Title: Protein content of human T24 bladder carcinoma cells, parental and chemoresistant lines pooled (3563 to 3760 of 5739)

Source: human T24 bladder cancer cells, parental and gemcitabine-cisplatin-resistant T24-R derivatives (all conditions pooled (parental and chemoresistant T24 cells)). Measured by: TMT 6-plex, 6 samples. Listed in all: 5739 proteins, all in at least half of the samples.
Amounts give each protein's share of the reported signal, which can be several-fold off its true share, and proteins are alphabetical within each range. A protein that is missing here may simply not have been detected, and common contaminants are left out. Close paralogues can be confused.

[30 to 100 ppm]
gene_or_accession	protein
A0A140VJD0	Leucine-rich repeat and WD repeat-containing protein 1
A0A1W2PP11	Rhomboid domain-containing protein
A0A384MDP3	Epididymis secretory sperm binding protein
A0A384P5U7	Epididymis secretory sperm binding protein
A0A4D5RBK2	Annexin A1
A8K4V6	cDNA FLJ76394, highly similar to Homo sapiens CGI-121 protein (CGI-121), mRNA
A8K545	Rab proteins geranylgeranyltransferase component A
A8K5B6	Helicase-like transcription factor
AAAS	Aladin
AAR2	Protein AAR2 homolog
ABHD11	sn-1-specific diacylglycerol lipase ABHD11
ABRAXAS2	BRISC complex subunit Abraxas 2
ACADS	Short-chain-specific acyl-CoA dehydrogenase, mitochondrial
ADISSP	Adipose-secreted signaling protein
AGPAT3	1-acyl-sn-glycerol-3-phosphate acyltransferase gamma
ALAD	Delta-aminolevulinic acid dehydratase
ALKBH5	RNA demethylase ALKBH5
AP1S1	AP complex subunit sigma
ARFIP2	Arfaptin-2
ARHGAP10	Rho GTPase-activating protein 10
ARHGEF18	Rho guanine nucleotide exchange factor 18
ARL6	ADP-ribosylation factor-like protein 6
ASAP2	Arf-GAP with SH3 domain, ANK repeat and PH domain-containing protein 2
ASL	Argininosuccinate lyase
ATP5IF1	ATPase inhibitor, mitochondrial
B2RAT6	Galactose-1-phosphate uridylyltransferase
B3GLCT	Beta-1,3-glucosyltransferase
B3KM57	CCR4-NOT transcription complex subunit 7
B3KMP9	cDNA FLJ11884 fis, clone HEMBA1007194, highly similar to Origin recognition complex subunit 6
B3KQ71	cDNA FLJ32982 fis, clone THYMU1000002, highly similar to Golgi phosphoprotein 3
B3KQQ7	Beta-1,4-glucuronyltransferase 1
B3KUM4	Peptidyl-prolyl cis-trans isomerase
B4DKJ9	cDNA FLJ60639, highly similar to Mps one binder kinase activator-like 2
B4DKM6	Paraoxonase
B4DQZ5	cDNA FLJ51634, highly similar to Integrator complex subunit 2
B4DVV7	Methionine--tRNA ligase, mitochondrial
B4DWT6	cDNA FLJ51703, highly similar to Ubiquitin-conjugating enzyme E2 A
B7Z5Y8	cDNA FLJ56028, highly similar to Tripartite motif-containing protein 3
BCKDK	Branched-chain alpha-ketoacid dehydrogenase kinase
BCL7C	B-cell CLL/lymphoma 7 protein family member C
BRD2	Bromodomain-containing protein 2
BRD3	Bromodomain-containing protein 3
BUD31	Protein BUD31 homolog
CASP2	Caspase-2
CD151	Tetraspanin
CEP170B	Centrosomal protein of 170 kDa protein B
CHCHD1	Small ribosomal subunit protein mS37
CHD9	Chromodomain-helicase-DNA-binding protein 9
CHMP6	Charged multivesicular body protein 6
CHRAC1	Chromatin accessibility complex protein 1
CHTF8	Alternative protein CHTF8
CLUH	Clustered mitochondria protein homolog
CNOT11	CCR4-NOT transcription complex subunit 11
COPS8	COP9 signalosome complex subunit 8
DDRGK1	DDRGK domain-containing protein 1
DECR2	Peroxisomal 2,4-dienoyl-CoA reductase [(3E)-enoyl-CoA-producing]
DNAJC1	DnaJ homolog subfamily C member 1
DOCK5	Dedicator of cytokinesis protein 5
DRAP1	Dr1-associated corepressor
DTL	Denticleless protein homolog
DYNLT1	Dynein light chain Tctex-type 1
EHMT1	Histone-lysine N-methyltransferase EHMT1
EML3	Echinoderm microtubule-associated protein-like 3
EXOSC2	Ribosomal RNA-processing protein 4
EXOSC4	Exosome complex component RRP41
FADD	FAS-associated death domain protein
FAM210A	Protein FAM210A
FBXO30	F-box only protein 30
FNDC3B	Fibronectin type III domain-containing protein 3B
FRG1	Protein FRG1
GGA1	ADP-ribosylation factor-binding protein GGA1
GID8	Glucose-induced degradation protein 8 homolog
GNB4	Guanine nucleotide-binding protein subunit beta-4
GNPDA2	Glucosamine-6-phosphate deaminase 2
GPX8	Probable glutathione peroxidase 8
GSKIP	GSK3B-interacting protein
GTF2A1	Transcription initiation factor IIA subunit 1
GTF2H2	General transcription factor IIH subunit 2
HIRIP3	HIRA-interacting protein 3
HS2ST1	Heparan sulfate 2-O-sulfotransferase 1
IFRD1	Interferon-related developmental regulator 1
IGFBP7	Insulin-like growth factor-binding protein 7
IL1A	Interleukin-1 alpha
IMP3	U3 small nucleolar ribonucleoprotein protein IMP3
ITGB4	Integrin beta
ITPRIP	Inositol 1,4,5-trisphosphate receptor-interacting protein
KANK2	KN motif and ankyrin repeat domain-containing protein 2
KATNAL1	Katanin p60 ATPase-containing subunit A-like 1
KEAP1	Kelch-like ECH-associated protein 1
KIAA1217	Sickle tail protein homolog
KIAA2013	Uncharacterized protein KIAA2013
LIMD1	LIM domain-containing protein 1
LPIN1	Phosphatidate phosphatase LPIN1
LPIN2	Phosphatidate phosphatase LPIN2
MACROD1	ADP-ribose glycohydrolase MACROD1
MAEA	E3 ubiquitin-protein transferase MAEA
MAU2	MAU2 chromatid cohesion factor homolog
MICU1	Calcium uptake protein 1, mitochondrial
MOCS2	Molybdopterin synthase catalytic subunit
MPHOSPH8	M-phase phosphoprotein 8
MRC2	C-type mannose receptor 2
MRPL18	Mitochondrial ribosomal protein L18, isoform CRA_b
MRPL48	Large ribosomal subunit protein mL48
MSI2	RNA-binding protein Musashi homolog 2
MTA1	Metastasis-associated protein MTA1
MTM1	Myotubularin
MYL6	Myosin light polypeptide 6
NAT11	N-alpha-acetyltransferase 40
NDOR1	NADPH-dependent diflavin oxidoreductase 1
NECTIN2	Nectin-2
NF2	Neurofibromin 2 (Bilateral acoustic neuroma), isoform CRA_a
NPTN	Neuroplastin
NR2F2	Nuclear receptor subfamily 2, group F, member 2, isoform CRA_a
NSUN4	5-cytosine rRNA methyltransferase NSUN4
NUBP1	Cytosolic Fe-S cluster assembly factor NUBP1
NUDT15	Nucleotide triphosphate diphosphatase NUDT15
P3H3	Prolyl 3-hydroxylase 3
PANX1	Pannexin-1
PCBP3	Poly(rC)-binding protein 3
PDCL	Phosducin-like protein
PHACTR2	Phosphatase and actin regulator
PHF23	PHD finger protein 23
PHF5A	PHD finger-like domain-containing protein 5A
PLPBP	Pyridoxal phosphate homeostasis protein
PMS1	PMS1 protein homolog 1
PMS2	Mismatch repair endonuclease PMS2
POGLUT1	Protein O-glucosyltransferase 1
PRMT7	Protein arginine N-methyltransferase
PYCR3	Pyrroline-5-carboxylate reductase 3
Q71US4	eIF-2B-delta-like protein
Q8NFH9	MLL/SEPTIN6 fusion protein
QSER1	Glutamine and serine-rich protein 1
RAB24	Ras-related protein Rab-24
RAB8B	Ras-related protein Rab-8B
RABAC1	PRA1 family protein
RABEPK	Rab9 effector protein with kelch motifs isoform 1
RAC2	Ras-related C3 botulinum toxin substrate 2 (Rho family, small GTP binding protein Rac2), isoform CRA_a
RALA	Small monomeric GTPase
RALGAPB	Ral GTPase-activating protein subunit beta
RALGPS2	Ras-specific guanine nucleotide-releasing factor RalGPS2
RANBP9	Ran-binding protein 9
RAP1A	Ras-related protein Rap-1A
RFK	Riboflavin kinase
RFT1	Protein RFT1 homolog
RFX1	MHC class II regulatory factor RFX1
RIOK2	Serine/threonine-protein kinase RIO2
RIOX1	Ribosomal oxygenase 1
RMC1	Regulator of MON1-CCZ1 complex
RNF181	E3 ubiquitin-protein ligase RNF181
RXRA	Retinoic acid receptor RXR
SAMD9	Sterile alpha motif domain-containing protein 9
SAT2	Thialysine N-epsilon-acetyltransferase
SCRN3	Secernin-3
SERINC1	Serine incorporator 1
SHFL	Shiftless antiviral inhibitor of ribosomal frameshifting protein
SLBP	Histone RNA hairpin-binding protein
SLX9	Ribosome biogenesis protein SLX9 homolog
SMYD3	Histone-lysine N-methyltransferase SMYD3
SNTB2	Beta-2-syntrophin
SPCS2	Signal peptidase complex subunit 2
SRA1	Steroid receptor RNA activator 1
SRXN1	Sulfiredoxin-1
STRN4	Striatin-4
TAPBP	Tapasin
TARS2	Threonine--tRNA ligase, mitochondrial
TIA1	Cytotoxic granule-associated RNA-binding protein TIA1
TLE1	Transducin-like enhancer protein 1
TMCO1	Calcium load-activated calcium channel
TMEM205	Transmembrane protein 205
TNRC5	Trinucleotide repeat containing 5, isoform CRA_c
TOE1	Target of EGR1 protein 1
TPBG	Trophoblast glycoprotein
TRMU	Mitochondrial tRNA-specific 2-thiouridylase 1
TSSC4	U5 small nuclear ribonucleoprotein TSSC4
TTC33	Tetratricopeptide repeat protein 33
TTC5	Tetratricopeptide repeat protein 5
TTI2	TELO2-interacting protein 2
TUT7	Terminal uridylyltransferase 7
TXLNG	Gamma-taxilin
UBADC1	Ubiquitin-associated domain-containing protein 1
UBE2G2	Ubiquitin-conjugating enzyme E2 G2
UBE2V2	Ubiquitin-conjugating enzyme E2 variant 2
UCK2	Uridine/cytidine kinase
UFSP2	Ufm1-specific protease 2
USP13	Ubiquitin carboxyl-terminal hydrolase 13
VAMP3	Vesicle-associated membrane protein 3
VIPAS39	Spermatogenesis-defective protein 39 homolog
VPS4A	Vesicle-fusing ATPase
VPS52	Vacuolar protein sorting-associated protein 52 homolog
WBSCR22	18S rRNA (guanine-N(7))-methyltransferase
WDR41	WD repeat domain 41 isoform 2
WIPF2	WAS/WASL-interacting protein family member 2
ZFPL1	Zinc finger protein-like 1
ZFYVE19	Abscission/NoCut checkpoint regulator
ZNF280C	Zinc finger protein 280C
ZNF281	Zinc finger protein 281
ZNF384	Zinc finger protein 384, isoform CRA_a
ZNFX1	NFX1-type zinc finger-containing protein 1